# TG 16:0_16:0_20:1

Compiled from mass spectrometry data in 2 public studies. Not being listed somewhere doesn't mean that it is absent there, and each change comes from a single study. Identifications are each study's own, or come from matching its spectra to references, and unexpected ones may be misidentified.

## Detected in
blood plasma (Homo sapiens) [1 study]
lung (Mus musculus) [1 study]
lung (Mus musculus with Mycobacterium tuberculosis) [1 study]

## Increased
blood plasma of adult human donors; diabetic kidney disease vs healthy control: 1.6x (n=15)

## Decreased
lung of adult female BALB/c mice; 12 weeks after Mycobacterium tuberculosis infection vs uninfected: 1.6x (n=5)